## Homo sapiens HIF1AN Hypoxia-inducible factor 1-alpha inhibitor [Q9NWT6] (entries 1 to 172 of 345)

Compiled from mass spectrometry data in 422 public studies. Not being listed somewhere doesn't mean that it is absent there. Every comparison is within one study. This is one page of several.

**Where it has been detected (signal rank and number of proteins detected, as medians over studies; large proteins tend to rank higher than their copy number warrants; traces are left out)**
- VL-17A cells; #1700 of 6100 (1 study)
- PANC-1 cells; #2100 of 7200 (4 studies, 1800 to 3100)
- choroid plexus organoids; #2100 of 6300 (1 study)
- tonsil; #1900 of 5000 (1 study)
- CD8+ CAR-T cells; #2200 of 6400 (1 study)
- SNU-387 cells; #2400 of 6300 (2 studies, 1400 to 3400)
- testis; #2300 of 5700 (1 study)
- pancreatic duct-like organoids; #2200 of 5000 (2 studies, 1900 to 2400)
- T24 cells; #2400 of 6100 (2 studies, 1300 to 3500)
- intestine; #1600 of 2600 (1 study)
- spleen; #1800 of 3200 (1 study)
- T cells; #2100 of 4400 (3 studies, 2000 to 3400)
- TT cells; #2900 of 8100 (1 study)
- OV231 cells; #2800 of 7200 (1 study)
- OV81.2 cells; #2800 of 7200 (1 study)
- limbal epithelial stem cells; #2100 of 4100 (1 study)
- dental pulp stem cells; #2200 of 4400 (1 study)
- colorectal cancer organoids; #2700 of 6200 (1 study)
- DAOY cells; #2900 of 7000 (1 study)
- cortical organoids; #2400 of 4800 (1 study)
- platelets; #2000 of 3500 (3 studies, 2000 to 2300)
- CD4+ CAR-T cells; #2500 of 5100 (1 study)
- Hs 578T cells; #2600 of 5500 (1 study)
- melanoma tumor; #1800 of 2700 (1 study)
- Ramos cells; #2900 of 6800 (1 study)
- OVCAR-3 cells; #3300 of 8700 (2 studies, 2800 to 3700)
- KM12SM cells; #2900 of 6700 (1 study)
- SEM cells; #3200 of 8100 (1 study)
- DKFZ-BT66 cells; #2700 of 5700 (1 study)
- jejunal enteroids; #3000 of 6700 (1 study)
- A549-ACE2 cells (Homo sapiens with Severe acute respiratory syndrome-related coronavirus); #2700 of 5700 (1 study)
- NIH:OVCAR-3 cells; #2600 of 4900 (1 study)
- T47D cells; #2700 of 5300 (2 studies, 2500 to 2800)
- meibomian gland carcinoma cells; #2200 of 3800 (1 study)
- KM12C cells; #3000 of 6800 (1 study)
- MDA-MB-231 cells; #2800 of 5900 (9 studies, middle half 2500 to 3700)
- SCC13 cells; #2400 of 4400 (1 study)
- trophectoderm-like cells; #3400 of 8600 (1 study)
- 2-cell embryo; #2900 of 6100 (1 study)
- skin fibroblasts; #2800 of 5700 (3 studies, 2600 to 3600)
- neural progenitor cells; #3200 of 7500 (2 studies)
- AML cells; #3000 of 6600 (1 study)
- iPSC-derived astrocytes; #3100 of 6900 (2 studies, 3000 to 3200)
- SH-SY5Y cells; #3300 of 8000 (10 studies, middle half 3100 to 3900)
- BJ-5ta cells; #3000 of 6400 (1 study)
- EA.hy926 cells; #3400 of 7900 (2 studies, 3300 to 3400)
- PSN1 cells; #3600 of 8900 (1 study)
- HUVEC; #3500 of 8500 (3 studies, 3200 to 5300)
- A2780 cells; #3300 of 7300 (3 studies, 2900 to 4300)
- iPSC-derived microglia; #3100 of 6700 (2 studies, 2400 to 3800)
- bronchial epithelial cells (Homo sapiens with Severe acute respiratory syndrome-related coronavirus); #2800 of 5400 (1 study)
- cancer-associated fibroblasts; #3100 of 6400 (1 study)
- BT-474 cells; #3000 of 6100 (3 studies, 2700 to 3900)
- SNU-423 cells; #3100 of 6600 (1 study)
- DKFZ-BT40 cells; #2900 of 5600 (1 study)
- SNU-C5 cells (Homo sapiens with Escherichia coli); #3700 of 9100 (1 study)
- iPSC-derived neuronal cells; #3400 of 7600 (1 study)
- DLD-1 cells; #3700 of 8900 (3 studies, 2200 to 5900)
- THP-1 macrophages (Homo sapiens with Vaccinia virus); #3300 of 7200 (1 study)
- skeletal muscle; #2600 of 4400 (2 studies, 2300 to 2900)
- ovarian clear cell carcinoma cells; #3100 of 6100 (1 study)
- LS174T cells; #3000 of 6000 (1 study)
- cerebral organoids; #3100 of 6500 (6 studies, 1500 to 4900)
- lymphoma cell lines; #3700 of 9100 (1 study)
- OECM-1 cells; #3200 of 6700 (1 study)
- mammary epithelial and breast cancer cell lines; #2600 of 4300 (1 study)
- pluripotent stem cells; #3000 of 5600 (1 study)
- U937 cells; #2800 of 5200 (2 studies, 1500 to 4200)
- colon cancer cells; #3100 of 6100 (1 study)
- CHME3 cells; #2400 of 3800 (1 study)
- SK-MEL-2 cells; #3200 of 6600 (1 study)
- RD cells; #3500 of 7700 (2 studies, 3200 to 3800)
- HCT116 cells; #3200 of 6700 (17 studies, middle half 3000 to 3400)
- monocyte-derived macrophages; #2700 of 4700 (2 studies, 1900 to 3500)
- keratinocytes; #2800 of 4900 (1 study)
- SNU-C5 cells; #3500 of 8000 (1 study)
- T2 cells; #2700 of 4700 (1 study)
- lentoid bodies; #3700 of 8700 (1 study)
- HT-29 cells; #3800 of 9100 (3 studies, 2700 to 3900)
- cancer cell lines; #3300 of 6900 (2 studies, 3300 to 3400)
- blood neutrophils; #2800 of 5000 (1 study)
- Caco-2 cells (Homo sapiens with Severe acute respiratory syndrome coronavirus 2); #3400 of 7400 (1 study)
- RKO cells; #3300 of 6600 (4 studies, 2900 to 4800)
- U2OS cells; #3300 of 6700 (10 studies, middle half 2700 to 3600)
- embryonic stem cells; #3600 of 8100 (4 studies, 2400 to 4700)
- Ishikawa cells; #3300 of 6800 (1 study)
- Huh7 cells; #3500 of 7600 (7 studies, 2600 to 5300)
- pelvis bone marrow; #3000 of 5500 (1 study)
- peripheral blood leukemia cells; #3100 of 5600 (1 study)
- MRC-5 cells; #3200 of 5900 (1 study)
- THP-1 macrophages; #3300 of 6300 (2 studies, 3000 to 3500)
- sperm; #2900 of 5000 (1 study)
- skin tumor; #3300 of 6500 (1 study)
- Caco-2 cells; #3200 of 6000 (4 studies, 2700 to 3500)
- HaCaT cells; #3900 of 9000 (2 studies, 3000 to 4800)
- DU145 cells; #3300 of 6200 (2 studies, 3200 to 3400)
- induced neurons; #3700 of 8000 (2 studies, 2600 to 4800)
- MCF7 cells; #3500 of 6900 (10 studies, middle half 3000 to 3800)
- articular chondrocytes; #3500 of 7200 (1 study)
- MRC-5 cells (Homo sapiens with Simian adenovirus Y25 with Severe acute respiratory syndrome coronavirus 2); #3200 of 5900 (1 study)
- colon goblet cells; #3400 of 6800 (1 study)
- LS180 cells; #4400 of 11000 (1 study)
- A549 cells; #3600 of 7400 (13 studies, middle half 3300 to 4200)
- IMR-90 cells; #3600 of 7500 (1 study)
- blastocyst; #3200 of 5800 (1 study)
- HPAC cells; #3300 of 6100 (1 study)
- LX-2 cells; #3600 of 7300 (2 studies)
- SW480 cells; #3800 of 7900 (5 studies, 2300 to 4900)
- Panc 10.05 cells; #3100 of 5500 (1 study)
- CaOV3 cells; #3000 of 5000 (1 study)
- bone marrow mesenchymal stem cells; #3200 of 5500 (2 studies, 2600 to 3800)
- SW1463 cells; #3900 of 8600 (1 study)
- MIA PaCa-2 cells; #3300 of 6100 (5 studies, 3200 to 3800)
- prefrontal cortex; #3900 of 8500 (1 study)
- fibroblasts (Homo sapiens with human cytomegalovirus); #3500 of 6600 (1 study)
- A549-ACE2 cells; #3200 of 5700 (3 studies, 2200 to 3800)
- cardiac organoids; #2700 of 3900 (1 study)
- Jurkat cells; #3600 of 6800 (11 studies, middle half 2900 to 3900)
- Huh7 cells (Homo sapiens with SARS coronavirus); #3500 of 6500 (1 study)
- mobilized peripheral blood CD34+ cells; #3900 of 8300 (1 study)
- leukemic stem/progenitor cells; #3800 of 7800 (1 study)
- NALM-6 cells; #3900 of 8100 (1 study)
- iPSC-derived cardiomyocytes; #4100 of 8800 (2 studies, 4000 to 4100)
- iPSC-derived neurons; #3800 of 7500 (4 studies, 3500 to 4300)
- ES-2 cells; #3000 of 4800 (1 study)
- HFFF-TERT fibroblasts (Homo sapiens with human cytomegalovirus); #3300 of 5800 (1 study)
- dermal fibroblasts; #3500 of 6400 (3 studies, 2400 to 3500)
- BT-549 cells; #3800 of 7500 (1 study)
- renal proximal tubular epithelial cells; #3800 of 7500 (1 study)
- A375 cells; #3500 of 6200 (8 studies, middle half 2800 to 3700)
- HEK293T cells; #3700 of 7100 (17 studies, middle half 3200 to 4400)
- LS1034 cells; #3900 of 7900 (1 study)
- peripheral blood mononuclear cells; #3500 of 6300 (3 studies, 3100 to 3800)
- T-ALL cells; #3800 of 7500 (1 study)
- renal proximal tubular epithelial cells (Homo sapiens with BK polyomavirus); #3900 of 7500 (1 study)
- COR-L24 cells; #4100 of 8500 (1 study)
- soleus muscle; #3000 of 4700 (2 studies, 2200 to 3900)
- kidney tubular epithelial cells; #4300 of 9200 (1 study)
- H1299 cells; #3800 of 7300 (3 studies, 1800 to 4100)
- HEK293 cells; #3800 of 7200 (21 studies, middle half 3000 to 4100)
- prostate cancer organoids; #3800 of 7100 (1 study)
- HMC3 cells; #4100 of 8100 (2 studies, 3900 to 4300)
- HCCLM3 cells; #3500 of 5800 (1 study)
- iPSC-derived cortical neurons; #3100 of 4600 (1 study)
- embryoid bodies; #4400 of 9500 (1 study)
- adrenal gland; #3800 of 6900 (2 studies, 3400 to 4200)
- MV4-11 cells; #3700 of 6700 (3 studies, 1300 to 4400)
- cholangiocytes; #3900 of 7500 (1 study)
- neutrophils; #3200 of 5000 (1 study)
- induced pluripotent stem cells; #4100 of 7900 (12 studies, middle half 2900 to 4500)
- myotubes; #3200 of 4800 (1 study)
- SK-N-BE(2)-C cells; #3200 of 4700 (1 study)
- bone marrow mesenchymal stromal cells; #3500 of 5800 (1 study)
- AC16 cells; #3700 of 6500 (2 studies, 3200 to 4200)
- HFFF-TERT fibroblasts (Homo sapiens with Human betaherpesvirus 5); #3800 of 7000 (2 studies, 3700 to 4000)
- AsPC-1 cells; #3800 of 6700 (1 study)
- 22Rv1 cells; #3700 of 6300 (4 studies, 2600 to 5000)
- HepG2 cells; #4100 of 7800 (12 studies, middle half 3200 to 4500)
- SW620 cells; #3900 of 7300 (2 studies, 3000 to 4900)
- placenta barrier model; #3900 of 7000 (1 study)
- MCF10A cells; #4000 of 7400 (3 studies, 3300 to 4500)
- prostate cancer cells; #4600 of 9600 (1 study)
- luminal progenitor cells; #3600 of 5800 (1 study)
- HMy2.C1R cells; #4100 of 7700 (1 study)
- cultured breast cell line; #3900 of 6900 (1 study)
- K562 cells; #4000 of 7300 (8 studies, middle half 3100 to 4700)
- T-REx-293 cells; #3900 of 7100 (2 studies, 3400 to 4500)
- midbrain organoids; #3700 of 6300 (1 study)
- HFFF-TERT fibroblasts; #3900 of 6900 (2 studies, 3500 to 4300)
- OVSAHO cells; #3300 of 5000 (1 study)
- colorectal tumor; #4700 of 10000 (1 study)
- H460 cells; #3900 of 6500 (1 study)